## DNA-directed RNA polymerases I, II, and III subunit RPABC4 (RPC10), Saccharomyces cerevisiae

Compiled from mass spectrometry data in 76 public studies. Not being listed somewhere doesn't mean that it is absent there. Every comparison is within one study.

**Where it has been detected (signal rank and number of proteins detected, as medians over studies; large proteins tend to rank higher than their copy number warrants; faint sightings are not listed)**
• cultured cells | #1000 of 3300 (66 studies, middle half 730 to 1400)
• colonies | #1300 of 2500 (1 study)
• meiotic cells | #1400 of 2600 (1 study)

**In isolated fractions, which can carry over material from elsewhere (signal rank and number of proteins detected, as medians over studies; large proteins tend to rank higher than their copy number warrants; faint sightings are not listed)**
• cultured cells, nucleus | #160 of 3300 (1 study)
• cultured cells, 78,000 g pellet | #350 of 2800 (1 study)
• cultured cells, 24,000 g pellet | #410 of 3400 (1 study)
• cultured cells, 12,000 g pellet | #540 of 3600 (1 study)
• cultured cells, mitochondria | #800 of 4100 (1 study)
• cultured cells, 6,000 g pellet | #790 of 4000 (1 study)
• cultured cells, chromatin | #820 of 4000 (1 study)
• cultured cells, cytosol | #750 of 2600 (1 study)
• cultured cells, insoluble fraction | #780 of 2800 (1 study)
• cultured cells, 1,000 g pellet | #970 of 3900 (1 study)

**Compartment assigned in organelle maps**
• nucleus | yeast cells

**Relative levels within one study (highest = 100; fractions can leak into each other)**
• fractions of cultured cells: whole 100, crude membranes 89, ER membranes, Rtn1 immunoisolation 32, carbonate-washed membranes 13
• fractions of cultured cells: 100 kDa filter retentate 100, 50 kDa filter retentate 25, 30 kDa filter retentate 21
• fractions of cultured cells: 78,000 g pellet 100, 24,000 g pellet 97, 12,000 g pellet 78, 6,000 g pellet 62, down to 3,000 g pellet 39

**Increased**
• haploid Saccharomyces cerevisiae cells grown in SCD medium | prior heat shock vs no heat shock, 1 h glucose starvation | 1.6x (n=4)

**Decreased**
• wild-type Saccharomyces cerevisiae cells grown in SCD medium | tunicamycin (4 h) vs untreated | 1.6x (n=4)
• wild-type Saccharomyces cerevisiae cells grown in SCD medium | tunicamycin (4 h) vs untreated, in rpn4 deletion cells | 1.6x (n=4)
• BY4741 yeast cells | NatA knockout vs wild type, both grown on glycerol | 1.8x (n=3)
• chromatin fraction of alpha-factor G1-arrested Saccharomyces cerevisiae cells | Zeocin vs untreated, in wild-type cells | 1.9x (n=3)

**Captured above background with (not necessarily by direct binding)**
• cobalt-affinity pull-downs from UV-irradiated Saccharomyces cerevisiae W303 cells | His-Hsc82 pull-down vs untagged strain pull-down | 2.2x (n=3)
• anti-EWSR1 immunoprecipitates from Saccharomyces cerevisiae cells | EWS::FLI1-expressing cells vs empty plasmid cells, anti-EWSR1 pull-down | 2.3x (n=3)

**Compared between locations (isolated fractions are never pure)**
• Saccharomyces cerevisiae cells expressing Elo3 bait grown in SCD complete medium | Elo3-isolated ER membranes vs whole cell lysate | 11x lower (n=3)
• Saccharomyces cerevisiae cells expressing Rtn1 bait grown in SCD complete medium | Rtn1-isolated ER membranes vs whole cell lysate | 5.7x lower (n=3)

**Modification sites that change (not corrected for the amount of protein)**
• S35 phosphorylation (P40422): Saccharomyces cerevisiae wild-type cells grown in synthetic dextrose complete medium | nitrogen starvation vs exponential growth, wild type | 2x lower (n=6)